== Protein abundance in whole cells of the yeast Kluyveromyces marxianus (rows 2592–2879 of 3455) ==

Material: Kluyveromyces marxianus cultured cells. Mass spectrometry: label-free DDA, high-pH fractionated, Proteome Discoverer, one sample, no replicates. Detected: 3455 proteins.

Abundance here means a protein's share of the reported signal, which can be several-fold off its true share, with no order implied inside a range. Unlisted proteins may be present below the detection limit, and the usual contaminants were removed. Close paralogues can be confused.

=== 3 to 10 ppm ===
- AGC1 Mitochondrial aspartate-glutamate transporter AGC1 [W0TFW2]
- ALD2 Aldehyde dehydrogenase [W0T8I5]
- APL1 AP complex subunit beta [W0TH56]
- APN1 DNA-(Apurinic or apyrimidinic site) lyase 1 [W0TCP0]
- AVL9 Late secretory pathway protein avl9 [W0T6F6]
- AVT1 Vacuolar amino acid transporter 1 [W0TAK7]
- AVT3 Vacuolar amino acid transporter 3 [W0TF62]
- AXL2 Protein AXL2 [W0TA42]
- BBP Branchpoint-bridging protein [W0T903]
- BIO2 Biotin synthase [W0T4K8]
- BNR1 BNI1-related protein 1 [W0T4X7]
- BRR2 Pre-mRNA-splicing helicase BRR2 [W0TBV2]
- CAB3 Flavoprotein super family protein [W0TEG3]
- CAF130 Protein CAF130 [W0T863]
- CAN1 Arginine permease [W0T3V7]
- CDC1 Cell division control protein 1 [W0TCQ6]
- CEM1 3-oxoacyl-[acyl-carrier-protein] synthase homolog [W0TEG5]
- COQ7 5-demethoxyubiquinone hydroxylase, mitochondrial [W0T8B8]
- COX5B Uncharacterized protein YGL226W [W0T9A0]
- CTF18 Chromosome transmission fidelity protein 18 [W0T8I8]
- CUL3 Cullin-3 [W0T9H2]
- CWH43 Protein CWH43 [W0T436]
- CYR1 Adenylate cyclase [W0T7C4]
- DBR1 Lariat debranching enzyme [W0T696]
- DIA4 Seryl-tRNA synthetase [W0T5X5]
- DNAJA2 DnaJ protein homolog XDJ1 [W0TDG6]
- DUG2 Probable di-and tripeptidase DUG2 [W0TCH2]
- DUN1 DNA damage response protein kinase DUN1 [W0T6R1]
- ECM18 Protein ECM18 [W0TAW8]
- ECT1 Ethanolamine-phosphate cytidylyltransferase [W0TAK3]
- EMC5 ER membrane protein complex subunit 5 [W0TBI9]
- EPL1 Enhancer of polycomb-like protein [W0TET0]
- ERD2 ER lumen protein-retaining receptor [W0TIH9]
- FAD1 FAD synthetase [W0TF41]
- FBP1 Fructose-1,6-bisphosphatas [W0TF96]
- FMP42 Protein FMP42 [W0T4H2]
- FRE4 Ferric reductase transmembrane component 4 [W0T6P2]
- FSH2 Family of serine hydrolases 2 [W0T555]
- GCR1 Glycolytic genes transcriptional activator GCR1 [W0T4R1]
- GEP5 Genetic interactor of prohibitin 5, mitochondrial [W0TBG9]
- GIP4 GLC7-interacting protein 4 [W0TD61]
- GLE1 Nucleoporin GLE1 [W0TAK5]
- GPI8 GPI-anchor transamidase [W0TH18]
- GRR1 SCF E3 ubiquitin ligase complex F-box protein GRR1 [W0TIK0]
- GUT1 Glycerol kinase [W0TI27]
- HEM14 Protoporphyrinogen oxidase [W0TH65]
- HIP1 Histidine permease [W0TG91]
- HIR3 Histone transcription regulator 3 homolog [W0TEI5]
- HOL1 Protein HOL1 [W0TFH6]
- HOS4 Protein HOS4 [W0TI31]
- HSL1 Probable serine/threonine-protein kinase HSL1 [W0T5B8]
- HSP26 Heat shock protein 26 [W0T939]
- IMP2 Mitochondrial inner membrane protease subunit 2 [W0T9Q2]
- INN1 Uncharacterized protein YNL152W [W0T455]
- IRC5 Uncharacterized ATP-dependent helicase YFR038W [W0T5V0]
- IRE1 Serine/threonine-protein kinase/endoribonuclease IRE1 [W0TBJ6]
- ITC1 Imitation switch two complex protein 1 [W0TC21]
- KCS1 Kinase [W0TB92]
- KEI1 UPF0596 Golgi apparatus membrane protein YDR367W [W0TGD4]
- KHA1 K(+)/H(+) antiporter 1 [W0T896]
- KIN3 Serine/threonine-protein kinase KIN3 [W0T355]
- KLMA_10314 Silent chromatin protein ESC1 [W0T559]
- KLMA_10395 MatE super family [W0T346]
- KLMA_10537 Trimethyllysine dioxygenase [W0T7T2]
- KLMA_10543 Uncharacterized protein YCR016W [W0T432]
- KLMA_20043 Methionyl-tRNA formyltransferase [W0T6R8]
- KLMA_20052 Glycerophosphocholine acyltransferase 1 [W0T530]
- KLMA_20082 Uncharacterized protein [W0T556]
- KLMA_20295 Putative 2-hydroxyacid dehydrogenase YGL185C [W0T6R9]
- KLMA_20823 Uncharacterized transporter YBR287W [W0T8Z3]
- KLMA_30094 WD repeat-containing protein YMR102C [W0TBC8]
- KLMA_30260 Putative lipase YOR059C [W0T814]
- KLMA_30377 Gamma-glutamylcyclotransferase [W0T7R9]
- KLMA_30470 GPN-loop GTPase 2 [W0T8M1]
- KLMA_30508 PX domain-containing protein YPR097W [W0T9V4]
- KLMA_30618 Factor arrest protein 7 [W0TA55]
- KLMA_30673 Vacuolar morphogenesis protein 7 [W0TAA9]
- KLMA_40208 NAD(P)H-hydrate epimerase [W0T9C9]
- KLMA_40213 MOG interacting and ectopic P-granules protein [W0T9D5]
- KLMA_40216 Uncharacterized protein YNL193W [W0T9Y9]
- KLMA_40402 Protein STB1 [W0TCB0]
- KLMA_40450 Uncharacterized protein YLR407W [W0TEE6]
- KLMA_40455 UPF0592 protein YDL073W [W0TEF2]
- KLMA_50514 Putative ribonuclease YLR143W [W0TDM6]
- KLMA_60011 L-2-hydroxyglutarate dehydrogenase [W0TCG2]
- KLMA_60046 Uncharacterized protein YGR237C [W0TCJ2]
- KLMA_60148 DUF1748 super family protein [W0TH55]
- KLMA_60326 Uncharacterized protein YMR074C [W0TD97]
- KLMA_70053 Transmembrane protein 208 homolog [W0TGI3]
- KLMA_70101 Uncharacterized protein YJR111C [W0TIJ1]
- KLMA_70121 Assembly-complementing factor 4 [W0TIL0]
- KLMA_70321 Mitochondrial import protein 1 [W0TJ31]
- KLMA_80131 Uncharacterized protein YNL022C [W0TFN0]
- KLMA_80224 Nucleoporin NUP1 [W0TGP0]
- KU70 ATP-dependent DNA helicase II subunit 1 [W0T522]
- LAS21 GPI ethanolamine phosphate transferase 2 [W0TBB3]
- LCP5 U3 small nucleolar ribonucleoprotein protein LCP5 [W0TGR2]
- LDB19 Protein LDB19 [W0TD73]
- LTV1 Protein LTV1 [W0TF57]
- MAC1 Metal-binding activator 1 [W0TBL3]
- MAF1 Repressor of RNA polymerase III transcription MAF1 [W0TED5]
- MAK3 N-alpha-acetyltransferase 30 [W0TGI6]
- MCA1 Metacaspase-1 [W0TCD1]
- MCH2 Probable transporter MCH2 [W0T2W0]
- MGS1 DNA-dependent ATPase MGS1 [W0TEM4]
- MHP1 MAP-homologous protein 1 [W0T8Y6]
- miaA tRNA dimethylallyltransferase [W0TAL6]
- MOB2 Maintenance of ploidy protein mob2 [W0TE46]
- MRM1 rRNA methyltransferase [W0TD01]
- MRM2 Ribosomal RNA methyltransferase MRM2 [W0TC27]
- MSS2 Protein MSS2 [W0TET8]
- mug14 Meiotically up-regulated gene 14 protein [W0T9B3]
- NAT3 N-terminal acetyltransferase B complex catalytic subunit NAT3 [W0TES1]
- NBP2 SH3 super family [W0TDM1]
- NCS2 Cytoplasmic tRNA 2-thiolation protein 2 [W0TD25]
- NMD2 Nonsense-mediated mRNA decay protein 2 [W0TBJ1]
- NMD4 Nonsense-mediated decay protein 4 [W0TFR3]
- NTA1 Protein N-terminal amidase [W0T982]
- NUD1 Protein NUD1 [W0TB55]
- NUF2 Probable kinetochore protein NUF2 [W0TBZ9]
- OCA4 Protein OCA4 [W0TD52]
- OPY1 Protein OPY1 [W0T6W2]
- ORC6 Origin recognition complex subunit 6 [W0TD29]
- OTU2 OTU domain-containing protein 2 [W0TFK0]
- PAH1 Protein SMP2 [W0T686]
- PBA1 Proteasome chaperone 1Proteasome biogenesis-associated protein 1 [W0TDT7]
- PCD1 Peroxisomal coenzyme A diphosphatase 1 [W0TGD8]
- PEP5 E3 ubiquitin-protein ligase PEP5 [W0T9B0]
- PET112 Glutamyl-tRNA(Gln) amidotransferase subunit B, mitochondrial [W0TIM9]
- PFD1 Prefoldin subunit 1 [W0T5A8]
- PIB2 Phosphatidylinositol-3-phosphate-binding protein 2 [W0T9Y0]
- PKH3 Serine/threonine-protein kinase PKH3 [W0T5X1]
- PMU1 Uncharacterized protein YKL128C [W0T705]
- PNG1 Peptide-N(4)-(N-acetyl-beta-glucosaminyl) asparagine amidase [W0T5U8]
- POS5 NADH kinase POS5 [W0TEZ5]
- PPA2 Inorganic pyrophosphatase [W0T537]
- PSH1 RING finger protein PSH1 [W0TKD7]
- PSR1 Phosphatase PSR1 [W0T8Z0]
- PTC4 Protein phosphatase 2C homolog 4 [W0TG55]
- PTP2 Tyrosine-protein phosphatase 2 [W0T8Y2]
- PXL1 Paxillin-like protein 1 [W0TF28]
- QDR2 Quinidine resistance protein 2 [W0TI42]
- RBS1 R3H_encore_like protein [W0TFG8]
- RCO1 Transcriptional regulatory protein RCO1 [W0TFL1]
- REX4 RNA exonuclease 4 [W0TF54]
- RIC1 Protein RIC1 [W0TD93]
- RIT1 tRNA A64-2'-O-ribosylphosphate transferase [W0TJN7]
- RNH201 Ribonuclease [W0TI78]
- RNH202 Ribonuclease H2 subunit B [W0TA56]
- RPP1 Ribonuclease P/MRP protein subunit RPP1 [W0T9Y8]
- RRP7 Ribosomal RNA-processing protein 7 [W0T2P3]
- RTR1 RNA polymerase II-associated protein 2 homolog [W0TBG5]
- SAC3 Nuclear mRNA export protein SAC3 [W0TGB0]
- SAP30 Transcriptional regulatory protein SAP30 [W0T4J2]
- SCC2 Sister chromatid cohesion protein [W0TDR5]
- SDS3 Transcriptional regulatory protein SDS3 [W0TFL5]
- SEA4 WD repeat-containing protein YBL104C [W0TIL7]
- SEN34 tRNA-splicing endonuclease subunit SEN34 [W0T4U3]
- SGM1 Protein SGM1 [W0TAU0]
- SHQ1 Protein SHQ1 [W0TFP5]
- SKP2 F-box protein YNL311C [W0TEA0]
- SKY1 Serine/threonine-protein kinase SKY1 [W0T565]
- SMC4 Structural maintenance of chromosomes protein [W0TDG1]
- SNU114 U5 small nuclear ribonucleoprotein component [W0T7D7]
- SNU71 U1 small nuclear ribonucleoprotein component SNU71 [W0T8V9]
- SOP4 Protein SOP4 [W0TFP6]
- SPE1 Ornithine decarboxylase [W0TA90]
- SPE4 Spermine synthase [W0TDN1]
- SPP41 DUF3020 super family [W0T7H9]
- SRB5 Mediator of RNA polymerase II transcription subunit 18 [W0TCF4]
- SRX1 Sulfiredoxin [W0TCV2]
- TAF11 Transcription initiation factor TFIID subunit 11 [W0TAF3]
- TAH11 Uncharacterized protein [W0T5M0]
- TAM41 Mitochondrial import protein MMP37 [W0T4I1]
- TEC1 TEA domain-containing protein [W0TJ73]
- TIM22 Mitochondrial import inner membrane translocase subunit TIM22 [W0TAR1]
- TLG2 t-SNARE affecting a late Golgi compartment protein 2 [W0T7S1]
- TOP1 DNA topoisomerase I [W0T520]
- TRP1 N-(5'-phosphoribosyl)anthranilate isomerase [W0TF44]
- TRS120 Transport protein particle 120 kDa subunit [W0TA85]
- TRS20 Transport protein particle 20 kDa subunit [W0TE66]
- TSC11 Target of rapamycin complex 2 subunit TSC11 [W0TIK1]
- UBX7 UBX domain-containing protein 7 [W0TCE8]
- uch2 Ubiquitin carboxyl-terminal hydrolase [W0T4Z6]
- URA1 Dihydroorotate dehydrogenase (fumarate) [W0T8P2]
- USA1 U1 SNP1-associating protein 1 [W0TAD0]
- UTH1 Protein UTH1 [W0TGU0]
- VMA16 V-type proton ATPase subunit c [W0T656]
- VPS27 Vacuolar protein sorting-associated protein 27 [W0T5J0]
- VPS33 Vacuolar protein sorting-associated protein 33 [W0TAQ4]
- VRP1 Verprolin [W0TB66]
- WHI2 Growth regulation protein [W0T9P4]
- WHI3 Protein WHI3 [W0T9Y4]
- XBP1 HTH APSES-type domain-containing protein [W0TJX1]
- YAP3 BZIP_1 super family [W0T7I1]
- YCG1 Condensin complex subunit 3 [W0TDW7]
- YEH2 Sterol esterase 2 [W0T9M9]
- YIP4 Protein YIP [W0T8R9]

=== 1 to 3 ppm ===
- ADA2 Transcriptional adapter 2 [W0TER1]
- APS3 AP complex subunit sigma [W0T9L7]
- AQR1 Probable transporter AQR1 [W0TGJ9]
- ARE2 O-acyltransferase [W0T8N7]
- ARO80 Transcriptional activator ARO80 [W0TAA5]
- ART5 Arrestin-related trafficking adapter 5 [W0TBZ8]
- ATG3 Autophagy-related protein 3 [W0TEF9]
- BUD17 Putative pyridoxal kinase BUD17 [W0TCI5]
- BXI1 Uncharacterized vacuolar membrane protein YNL305C [W0TCA1]
- COG8 Conserved oligomeric Golgi complex component [W0TAN1]
- COQ10 Coenzyme Q-binding protein COQ10 [W0T4D5]
- CYC2 Cytochrome c mitochondrial import factor CYC2 [W0T5K0]
- DUG3 Probable glutamine amidotransferase DUG3 [W0T6X6]
- ESBP6 Uncharacterized transporter ESBP6 [W0TD34]
- fabG 3-oxoacyl-(Acyl-carrier-protein) reductase [W0TBT6]
- FCF2 rRNA-processing protein FCF2 [W0THJ2]
- GTR2 GTP-binding protein GTR2 [W0TBN6]
- HMX1 Heme-binding protein HMX1 [W0TC40]
- IRC20 Uncharacterized protein [W0T6Z5]
- IST1 Vacuolar protein sorting-associated protein IST1 [W0T2D8]
- KLMA_10120 Uncharacterized ORAOV1 family protein YNL260C [W0T2E8]
- KLMA_10174 Uncharacterized protein [W0T4S9]
- KLMA_20291 UPF0424 protein P35G2.02 [W0T9I1]
- KLMA_20365 Uncharacterized protein [W0T713]
- KLMA_20504 NAP1-binding protein [W0T5S1]
- KLMA_20519 Protein SAP1 [W0T5U1]
- KLMA_20557 SMC_prok_A [W0T6I1]
- KLMA_20665 Asparagine synthetase domain-containing protein YML096W [W0T7U1]
- KLMA_30050 Uncharacterized protein YJR061W [W0T7H7]
- KLMA_30381 Uncharacterized protein [W0TA36]
- KLMA_30678 Uncharacterized protein [W0TAB4]
- KLMA_40496 Pseudouridine-metabolizing bifunctional protein C1861.05 [W0TAT5]
- KLMA_40507 Uncharacterized membrane protein YHR192W [W0TCJ7]
- KLMA_50571 GPN-loop GTPase 3 [W0TCS2]
- KLMA_50574 Uncharacterized membrane protein YLR241W [W0TDT1]
- KLMA_70200 Uncharacterized protein YNR029C [W0TG49]
- MDS3 Negative regulator of sporulation MDS3 [W0TBH6]
- MED8 Mediator of RNA polymerase II transcription subunit 8 [W0T8I2]
- MNR2 Manganese resistance protein MNR2 [W0TC30]
- MPS3 Spindle pole body assembly component MPS3 [W0TA91]
- MPT5 Multicopy suppressor of pop two [W0THG3]
- MSB1 RhoGAP_fMSB1 [W0T6Z7]
- MSH1 DNA mismatch repair protein MSH1 [W0THF2]
- MSS11 Transcription activator MSS11 [W0TAG8]
- MTF1 rRNA adenine N(6)-methyltransferase [W0TBD6]
- MTM1 Mitochondrial carrier protein MTM1 [W0T4V9]
- NNF2 Protein NNF2 [W0TE21]
- OCA1 Putative tyrosine-protein phosphatase OCA1 [W0TI83]
- ORC3 Origin recognition complex subunit 3 [W0T681]
- PDAT9 Pisatin demethylase [W0TF45]
- PHR1 Deoxyribodipyrimidine photo-lyase [W0TFD0]
- PPH3 Serine/threonine-protein phosphatase [W0T4F0]
- PRP42 U1 small nuclear ribonucleoprotein component PRP42 [W0T8W2]
- PRP9 Pre-mRNA-splicing factor PRP9 [W0TD50]
- RAV1 Regulator of V-ATPase in vacuolar membrane protein 1 [W0T8E5]
- RAX2 Bud site selection protein RAX2 [W0T9Q3]
- RBD2 Rhomboid protein 2 [W0TDV1]
- RFT1 Oligosaccharide translocation protein RFT1 [W0T515]
- RIB5 Riboflavin synthase alpha chain [W0TE72]
- RMD1 Sporulation protein RMD1 [W0TF34]
- RPC31 DNA-directed RNA polymerase III subunit [W0T554]
- RPH1 DNA damage-responsive transcriptional repressor RPH1 [W0TBV6]
- SAK1 Serine/threonine-protein kinase PAK1 [W0T7X5]
- SAM3 S-adenosylmethionine permease SAM3 [W0TDL3]
- SEC59 Dolichol kinase [W0TEB9]
- SHE9 Sensitive to high expression protein 9, mitochondrial [W0T2V1]
- SKG1 Suppressor of lethality of KEX2 GAS1 double null mutant protein 1 [W0T787]
- SLX9 Ribosome biogenesis protein SLX9 [W0T880]
- SNU56 U1 small nuclear ribonucleoprotein component [W0T889]
- SNX4 Sorting nexin-4 [W0TA61]
- SPC110 Protein NUF1 [W0T683]
- SPC97 Spindle pole body component [W0T4U8]
- SUV3 ATP-dependent RNA helicase SUV3 [W0TFS7]
- SWC3 SWR1-complex protein 3 [W0T5D4]
- SWI4 Regulatory protein SWI4 [W0TGB9]
- TAF3 Transcription initiation factor TFIID subunit 3 [W0TBH3]
- TAF8 Transcription initiation factor TFIID subunit 8 [W0T566]
- TDA2 Uncharacterized protein YER071C [W0TF78]
- TDA4 Uncharacterized TLC domain-containing protein YJR116W [W0THW3]
- TFC8 Transcription factor tau 60 kDa subunit [W0T9Q6]
- TGL4 Patatin-like phospholipase domain-containing protein [W0T7F0]
- TMA23 Protein TMA23 [W0T580]
- TRS31 Trafficking protein particle complex subunit [W0T6I5]
- UPS1 Protein UPS1 [W0TC24]
- VPS64 Factor arrest protein 10 [W0TEJ9]
- YAK1 Dual specificity protein kinase YAK1 [W0T7A2]
- YCH1 Uncharacterized protein YGR203W [W0TDF6]
- ywnB Uncharacterized protein ywnB [W0THN3]
- ywtG Conserved hypothetical membrane protein [W0TG06]
- ZRG17 Protein ZRG17 [W0T743]